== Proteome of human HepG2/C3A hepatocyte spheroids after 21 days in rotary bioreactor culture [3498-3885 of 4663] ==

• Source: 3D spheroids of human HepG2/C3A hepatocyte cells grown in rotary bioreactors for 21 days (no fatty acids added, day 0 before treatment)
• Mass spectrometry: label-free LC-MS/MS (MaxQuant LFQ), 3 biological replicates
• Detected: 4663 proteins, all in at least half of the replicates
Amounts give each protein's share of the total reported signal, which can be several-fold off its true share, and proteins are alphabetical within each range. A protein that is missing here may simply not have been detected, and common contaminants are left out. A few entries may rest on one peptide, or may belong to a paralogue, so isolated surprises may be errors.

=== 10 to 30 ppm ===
symbol,protein name
ACOT8,Acyl-coenzyme A thioesterase 8
AFMID,Kynurenine formamidase
AGPAT1,1-acyl-sn-glycerol-3-phosphate acyltransferase alpha
AMT,"Aminomethyltransferase, mitochondrial"
ANAPC5,Anaphase-promoting complex subunit 5
ARFGEF3,Brefeldin A-inhibited guanine nucleotide-exchange protein 3
ARIH1,E3 ubiquitin-protein ligase ARIH1
ARL6IP5,PRA1 family protein 3
ARMC8,Armadillo repeat-containing protein 8
ATG16L1,Autophagy-related protein 16-1
ATP8B3,Phospholipid-transporting ATPase IK
ATPAF1,ATP synthase mitochondrial F1 complex assembly factor 1
ATRN,Attractin
AUH,"Methylglutaconyl-CoA hydratase, mitochondrial"
B4GALT1,"Beta-1,4-galactosyltransferase 1"
BAZ2A,Bromodomain adjacent to zinc finger domain protein 2A
BRD3,Bromodomain-containing protein 3
CAPG,Macrophage-capping protein
CCDC9,Coiled-coil domain-containing protein 9
CCDC90B,"Coiled-coil domain-containing protein 90B, mitochondrial"
CCDC93,Coiled-coil domain-containing protein 93
CD276,CD276 antigen
CNNM4,Metal transporter CNNM4
COQ7,"NADPH-dependent 3-demethoxyubiquinone 3-hydroxylase, mitochondrial"
CORO2A,Coronin-2A
CREB1,Cyclic AMP-responsive element-binding protein 1
CUTC,Copper homeostasis protein cutC homolog
CYB5R1,NADH-cytochrome b5 reductase 1
DBR1,Lariat debranching enzyme
DBT,"Lipoamide acyltransferase component of branched-chain alpha-keto acid dehydrogenase complex, mitochondrial"
DDA1,DET1- and DDB1-associated protein 1
DHPS,Deoxyhypusine synthase
DHX29,ATP-dependent RNA helicase DHX29
DHX8,ATP-dependent RNA helicase DHX8
DLGAP5,Disks large-associated protein 5
DMAP1,DNA methyltransferase 1-associated protein 1
DNAJC19,Mitochondrial import inner membrane translocase subunit TIM14
DPH5,Diphthine methyl ester synthase
DST,Dystonin
DUS1L,tRNA-dihydrouridine(16/17) synthase [NAD(P)(+)]-like
DUSP12,Dual specificity protein phosphatase 12
EIF4EBP1,Eukaryotic translation initiation factor 4E-binding protein 1
ENTPD2,Ectonucleoside triphosphate diphosphohydrolase 2
EXOC2,Exocyst complex component 2
FKBP14,Peptidyl-prolyl cis-trans isomerase FKBP14
FMNL2,Formin-like protein 2
FOXK2,Forkhead box protein K2
GATD1,Glutamine amidotransferase-like class 1 domain-containing protein 1
GON7,EKC/KEOPS complex subunit GON7
GPX7,Glutathione peroxidase 7
GSK3B,Glycogen synthase kinase-3 beta
GTPBP10,GTP-binding protein 10
HACL1,2-hydroxyacyl-CoA lyase 1
HELZ,Probable helicase with zinc finger domain
HINT3,Adenosine 5'-monophosphoramidase HINT3
ICMT,Protein-S-isoprenylcysteine O-methyltransferase
INTS11,Integrator complex subunit 11
INTS3,Integrator complex subunit 3
KCTD5,BTB/POZ domain-containing protein KCTD5
MAP1LC3B,Microtubule-associated protein 1 light chain 3 beta
MBLAC2,Acyl-coenzyme A thioesterase MBLAC2
MCRIP2,MAPK regulated corepressor interacting protein 2
MICU1,"Calcium uptake protein 1, mitochondrial"
MRM3,"rRNA methyltransferase 3, mitochondrial"
MSRA,Mitochondrial peptide methionine sulfoxide reductase
MYADM,Myeloid-associated differentiation marker
MYL9,Myosin regulatory light polypeptide 9
MZT2A,Mitotic-spindle organizing protein 2A
NAGK,N-acetyl-D-glucosamine kinase
NAV2,Neuron navigator 2
NECAP1,Adaptin ear-binding coat-associated protein 1
NENF,Neudesin
NINJ1,Ninjurin-1
NOP10,H/ACA ribonucleoprotein complex subunit 3
NSA2,Ribosome biogenesis protein NSA2 homolog
NUDT19,Acyl-coenzyme A diphosphatase NUDT19
NUDT2,Bis(5'-nucleosyl)-tetraphosphatase [asymmetrical]
NUDT8,Mitochondrial coenzyme A diphosphatase NUDT8
NVL,Nuclear valosin-containing protein-like
OARD1,ADP-ribose glycohydrolase OARD1
ORC5,Origin recognition complex subunit 5
OSBPL3,Oxysterol-binding protein-related protein 3
OSGEP,tRNA N6-adenosine threonylcarbamoyltransferase
PAK4,Serine/threonine-protein kinase PAK 4
PARG,Poly(ADP-ribose) glycohydrolase
PHAX,Phosphorylated adapter RNA export protein
PIGK,GPI-anchor transamidase
PIK3R4,Phosphoinositide 3-kinase regulatory subunit 4
PML,Protein PML
POLG,DNA polymerase subunit gamma-1
POLR2L,"DNA-directed RNA polymerases I, II, and III subunit RPABC5"
POLR3C,DNA-directed RNA polymerase III subunit RPC3
POLR3D,DNA-directed RNA polymerase III subunit RPC4
POM121C,Nuclear envelope pore membrane protein POM 121C
PPM1F,Protein phosphatase 1F
PRKAB1,5'-AMP-activated protein kinase subunit beta-1
PRODH2,Hydroxyproline dehydrogenase
PSMB8,Proteasome subunit beta type-8
RBM34,RNA-binding protein 34
RDH14,Retinol dehydrogenase 14
RELCH,RAB11-binding protein RELCH
RPF2,Ribosome production factor 2 homolog
S100A16,Protein S100-A16
SBNO1,Protein strawberry notch homolog 1
SDE2,Splicing regulator SDE2
SH3BGRL2,SH3 domain-binding glutamic acid-rich-like protein 2
SLC12A7,Solute carrier family 12 member 7
SLC25A33,Solute carrier family 25 member 33
SLC35A4,SLC35A4 upstream open reading frame protein
SMAD4,Mothers against decapentaplegic homolog 4
SMAP1,Stromal membrane-associated protein 1
SMARCAD1,SWI/SNF-related matrix-associated actin-dependent regulator of chromatin subfamily A containing DEAD/H box 1
SMG8,Nonsense-mediated mRNA decay factor SMG8
SNAP29,Synaptosomal-associated protein 29
SNX4,Sorting nexin-4
SPC24,Kinetochore protein Spc24
SPIN1,Spindlin-1
SRBD1,S1 RNA-binding domain-containing protein 1
STAT2,Signal transducer and activator of transcription 2
SULT1A2,Sulfotransferase 1A2
SZRD1,SUZ RNA-binding domain-containing
TAF4,Transcription initiation factor TFIID subunit 4
TAF6,Transcription initiation factor TFIID subunit 6
TBC1D20,TBC1 domain family member 20
TBC1D9B,TBC1 domain family member 9B
TFB2M,"Dimethyladenosine transferase 2, mitochondrial"
TIMELESS,Protein timeless homolog
TLN2,Talin-2
TMED3,Transmembrane emp24 domain-containing protein 3
TMEM209,Transmembrane protein 209
TOR1AIP2,Torsin-1A-interacting protein 2
TOX4,TOX high mobility group box family member 4
TP53RK,EKC/KEOPS complex subunit TP53RK
TSPAN14,Tetraspanin-14
UBR5,E3 ubiquitin-protein ligase UBR5
UTP25,U3 small nucleolar RNA-associated protein 25 homolog
VPS16,Vacuolar protein sorting-associated protein 16 homolog
VPS26B,Vacuolar protein sorting-associated protein 26B
VPS33A,Vacuolar protein sorting-associated protein 33A
VPS45,Vacuolar protein sorting-associated protein 45
VPS53,Vacuolar protein sorting-associated protein 53 homolog
WASHC3,WASH complex subunit 3
ZHX2,Zinc fingers and homeoboxes protein 2
ZNF428,Zinc finger protein 428
ZNF512B,Zinc finger protein 512B

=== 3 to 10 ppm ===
gene name,protein
ABITRAM,Protein Abitram
ACAD10,Acyl-CoA dehydrogenase family member 10
ACOT9,"Acyl-coenzyme A thioesterase 9, mitochondrial"
ACOX3,Peroxisomal acyl-coenzyme A oxidase 3
ACP2,Lysosomal acid phosphatase
ACSF3,"Malonate--CoA ligase ACSF3, mitochondrial"
ACYP1,Acylphosphatase-1
AGO2,Protein argonaute-2
AKAP9,A-kinase anchor protein 9
ALAD,Delta-aminolevulinic acid dehydratase
ALG5,Dolichyl-phosphate beta-glucosyltransferase
ANAPC2,Anaphase-promoting complex subunit 2
APOBEC3C,DNA dC->dU-editing enzyme APOBEC-3C
ARFRP1,ADP-ribosylation factor-related protein 1
ATF2,Cyclic AMP-dependent transcription factor ATF-2
ATG7,Ubiquitin-like modifier-activating enzyme ATG7
ATG9A,Autophagy-related protein 9A
ATM,Serine-protein kinase ATM
ATP6V0A2,V-type proton ATPase 116 kDa subunit a 2
ATXN7L3B,Ataxin-7-like protein 3B
AURKB,Aurora kinase B
BAK1,Bcl-2 homologous antagonist/killer
BCKDHB,"2-oxoisovalerate dehydrogenase subunit beta, mitochondrial"
BNIP3,BCL2/adenovirus E1B 19 kDa protein-interacting protein 3
BPIFB2,BPI fold-containing family B member 2
BRD7,Bromodomain-containing protein 7
C19orf25,UPF0449 protein C19orf25
C1orf50,Uncharacterized protein C1orf50
C2,Complement C2
C8orf33,UPF0488 protein C8orf33
CAAP1,Caspase activity and apoptosis inhibitor 1
CAMK2G,Calcium/calmodulin-dependent protein kinase type II subunit gamma
CANT1,Soluble calcium-activated nucleotidase 1
CASP10,Caspase-10
CASP7,Caspase-7
CBX8,Chromobox protein homolog 8
CCDC137,Coiled-coil domain-containing protein 137
CCDC97,Coiled-coil domain-containing protein 97
CCNA2,Cyclin-A2
CD46,Membrane cofactor protein
CDC42SE2,CDC42 small effector protein 2
CDCA8,Borealin
CDK5RAP2,CDK5 regulatory subunit-associated protein 2
CDK9,Cyclin-dependent kinase 9
CERS4,Ceramide synthase 4
CHAF1B,Chromatin assembly factor 1 subunit B
CHKA,Choline kinase alpha
CHRAC1,Chromatin accessibility complex protein 1
CHUK,Inhibitor of nuclear factor kappa-B kinase subunit alpha
CLASP2,CLIP-associating protein 2
COG8,Conserved oligomeric Golgi complex subunit 8
COX11,"Cytochrome c oxidase assembly protein COX11, mitochondrial"
CUSTOS,Protein CUSTOS
CYBC1,Cytochrome b-245 chaperone 1
DCAKD,Dephospho-CoA kinase domain-containing protein
DCTN6,Dynactin subunit 6
DCUN1D5,DCN1-like protein 5
DHRS1,Dehydrogenase/reductase SDR family member 1
DLGAP4,Disks large-associated protein 4
DMAC2L,"ATP synthase subunit s, mitochondrial"
DMTN,Dematin
EGLN1,Egl nine homolog 1
EIF1AD,Probable RNA-binding protein EIF1AD
EMILIN1,EMILIN-1
ENO3,Beta-enolase
EPHB4,Ephrin type-B receptor 4
ERC1,ELKS/Rab6-interacting/CAST family member 1
EZH2,Histone-lysine N-methyltransferase EZH2
FAM210B,"Protein FAM210B, mitochondrial"
FAM234A,Protein FAM234A
FAM91A1,Protein FAM91A1
FAT1,Protocadherin Fat 1
FERMT1,Fermitin family homolog 1
FKBP7,Peptidyl-prolyl cis-trans isomerase FKBP7
FLVCR1,Choline/ethanolamine transporter FLVCR1
FNTB,Protein farnesyltransferase subunit beta
FUCA1,Tissue alpha-L-fucosidase
GATB,"Glutamyl-tRNA(Gln) amidotransferase subunit B, mitochondrial"
GINS2,DNA replication complex GINS protein PSF2
GINS4,DNA replication complex GINS protein SLD5
GIPC1,PDZ domain-containing protein GIPC1
GIT1,ARF GTPase-activating protein GIT1
GLTP,Glycolipid transfer protein
GMNN,Geminin
GNA13,Guanine nucleotide-binding protein subunit alpha-13
GPR107,Protein GPR107
GPRC5C,G-protein coupled receptor family C group 5 member C
GSTZ1,Maleylacetoacetate isomerase
GTPBP3,"5-taurinomethyluridine-[tRNA] synthase subunit GTPB3, mitochondrial"
HDDC3,"Guanosine-3',5'-bis(diphosphate) 3'-pyrophosphohydrolase MESH1"
HERC4,Probable E3 ubiquitin-protein ligase HERC4
HGH1,Protein HGH1 homolog
HIF1AN,Hypoxia-inducible factor 1-alpha inhibitor
HMG20A,High mobility group protein 20A
HMGCR,3-hydroxy-3-methylglutaryl-coenzyme A reductase
HPF1,Histone PARylation factor 1
IFITM3,Interferon-induced transmembrane protein 3
IKBKG,NF-kappa-B essential modulator
IL1RAP,Interleukin-1 receptor accessory protein
IL6ST,Interleukin-6 receptor subunit beta
INSR,Insulin receptor
INTS7,Integrator complex subunit 7
ISY1,Pre-mRNA-splicing factor ISY1 homolog
KAT7,Histone acetyltransferase KAT7
LGALS8,Galectin-8
LTN1,E3 ubiquitin-protein ligase listerin
LZTFL1,Leucine zipper transcription factor-like protein 1
MAP7D2,MAP7 domain-containing protein 2
MAPK13,Mitogen-activated protein kinase 13
MBNL1,Muscleblind-like protein 1
MED28,Mediator of RNA polymerase II transcription subunit 28
MICU2,"Calcium uptake protein 2, mitochondrial"
MIEN1,Migration and invasion enhancer 1
MLYCD,"Malonyl-CoA decarboxylase, mitochondrial"
MRGBP,MRG/MORF4L-binding protein
MRPL34,Large ribosomal subunit protein bL34m
MRPS18C,Small ribosomal subunit protein bS18m
MT-ND1,NADH-ubiquinone oxidoreductase chain 1
MT-ND2,NADH-ubiquinone oxidoreductase chain 2
MTM1,Myotubularin
MTUS1,Microtubule-associated tumor suppressor 1
MYD88,Myeloid differentiation primary response protein MyD88
NAALADL1,Aminopeptidase NAALADL1
NBN,Nibrin
NFAT5,Nuclear factor of activated T-cells 5
NFATC2IP,NFATC2-interacting protein
NIPSNAP3A,Protein NipSnap homolog 3A
NKAP,NF-kappa-B-activating protein
NKRF,NF-kappa-B-repressing factor
NOL8,Nucleolar protein 8
NOMO1,BOS complex subunit NOMO1
NUDT1,Oxidized purine nucleoside triphosphate hydrolase
NUDT4,Diphosphoinositol polyphosphate phosphohydrolase 2
NXT1,NTF2-related export protein 1
OTULIN,Ubiquitin thioesterase otulin
PCGF6,Polycomb group RING finger protein 6
PEA15,Astrocytic phosphoprotein PEA-15
PEX5,Peroxisomal targeting signal 1 receptor
PHF10,PHD finger protein 10
PI4KA,Phosphatidylinositol 4-kinase alpha
PIP4K2A,Phosphatidylinositol 5-phosphate 4-kinase type-2 alpha
POGLUT1,Protein O-glucosyltransferase 1
POGZ,Pogo transposable element with ZNF domain
POLA1,DNA polymerase alpha catalytic subunit
POLE4,DNA polymerase epsilon subunit 4
POP1,Ribonucleases P/MRP protein subunit POP1
PRKACG,cAMP-dependent protein kinase catalytic subunit gamma
PRORP,Mitochondrial ribonuclease P catalytic subunit
PROS1,Vitamin K-dependent protein S
PSMG4,Proteasome assembly chaperone 4
PTDSS2,Phosphatidylserine synthase 2
PTGR2,Prostaglandin reductase 2
PTPRA,Receptor-type tyrosine-protein phosphatase alpha
PTPRK,Receptor-type tyrosine-protein phosphatase kappa
PURB,Transcriptional regulator protein Pur-beta
PUS7L,Pseudouridylate synthase PUS7L
PYCARD,Apoptosis-associated speck-like protein containing a CARD
Q6ZSR9,Uncharacterized protein FLJ45252
RAB11FIP1,Rab11 family-interacting protein 1
RAB9A,Ras-related protein Rab-9A
RACGAP1,Rac GTPase-activating protein 1
RAI14,Ankycorbin
RALGAPB,Ral GTPase-activating protein subunit beta
RAMAC,RNA guanine-N7 methyltransferase activating subunit
RB1,Retinoblastoma-associated protein
RBFOX2,RNA binding protein fox-1 homolog 2
RBM12B,RNA-binding protein 12B
RBM5,RNA-binding protein 5
RINT1,RAD50-interacting protein 1
RNF149,E3 ubiquitin-protein ligase RNF149
RPF1,Ribosome production factor 1
RPUSD2,Pseudouridylate synthase RPUSD2
RWDD4,RWD domain-containing protein 4
SAC3D1,SAC3 domain-containing protein 1
SDF2,Stromal cell-derived factor 2
SDHAF2,"Succinate dehydrogenase assembly factor 2, mitochondrial"
SEPHS2,"Selenide, water dikinase 2"
SFSWAP,"Splicing factor, suppressor of white-apricot homolog"
SFT2D3,Vesicle transport protein SFT2C
SGTB,Small glutamine-rich tetratricopeptide repeat-containing protein beta
SH3GLB2,Endophilin-B2
SHC1,SHC-transforming protein 1
SKP2,S-phase kinase-associated protein 2
SLC13A5,Na(+)/citrate cotransporter
SLC37A4,Glucose-6-phosphate exchanger SLC37A4
SLC9B2,Sodium/hydrogen exchanger 9B2
SLU7,Pre-mRNA-splicing factor SLU7
SMAGP,Small cell adhesion glycoprotein
SMARCD1,SWI/SNF-related matrix-associated actin-dependent regulator of chromatin subfamily D member 1
SNX27,Sorting nexin-27
SP3,Transcription factor Sp3
SPAG5,Sperm-associated antigen 5
SPART,Spartin
SPC25,Kinetochore protein Spc25
SPECC1L,Cytospin-A
SPRY4,Protein sprouty homolog 4
SPTLC2,Serine palmitoyltransferase 2
STAM2,Signal transducing adapter molecule 2
STX17,Syntaxin-17
STX18,Syntaxin-18
STX6,Syntaxin-6
SYF2,Pre-mRNA-splicing factor SYF2
SYNGR2,Synaptogyrin-2
SYNJ2,Synaptojanin-2
SYNRG,Synergin gamma
TACC1,Transforming acidic coiled-coil-containing protein 1
TARBP2,RISC-loading complex subunit TARBP2
TASOR,Protein TASOR
TBC1D23,TBC1 domain family member 23
TCF25,Ribosome quality control complex subunit TCF25
TEX2,Testis-expressed protein 2
TFIP11,Tuftelin-interacting protein 11
THG1L,Probable tRNA(His) guanylyltransferase
THNSL1,Threonine synthase-like 1
TIMM29,Mitochondrial import inner membrane translocase subunit Tim29
TLE4,Transducin-like enhancer protein 4
TMEM11,"Transmembrane protein 11, mitochondrial"
TMEM181,Transmembrane protein 181
TMEM41A,Transmembrane protein 41A
TMEM45B,Transmembrane protein 45B
TOM1L1,TOM1-like protein 1
TRAFD1,TRAF-type zinc finger domain-containing protein 1
TRIM27,Zinc finger protein RFP
TRMT11,tRNA (guanine(10)-N(2))-methyltransferase TRMT11
TRMU,Mitochondrial tRNA-specific 2-thiouridylase 1
TXLNG,Gamma-taxilin
UBA52,Ubiquitin-ribosomal protein eL40 fusion protein
UBAC2,Ubiquitin-associated domain-containing protein 2
UBE3C,Ubiquitin-protein ligase E3C
UBL7,Ubiquitin-like protein 7
USP4,Ubiquitin carboxyl-terminal hydrolase 4
VASN,Vasorin
VMP1,Vacuole membrane protein 1
VPS18,Vacuolar protein sorting-associated protein 18 homolog
VPS37B,Vacuolar protein sorting-associated protein 37B
VPS51,Vacuolar protein sorting-associated protein 51 homolog
WDR45B,WD repeat domain phosphoinositide-interacting protein 3
WDR48,WD repeat-containing protein 48
WRAP53,Telomerase Cajal body protein 1
XRCC4,DNA repair protein XRCC4
YJU2,Splicing factor YJU2
YTHDF1,YTH domain-containing family protein 1
ZNF346,Zinc finger protein 346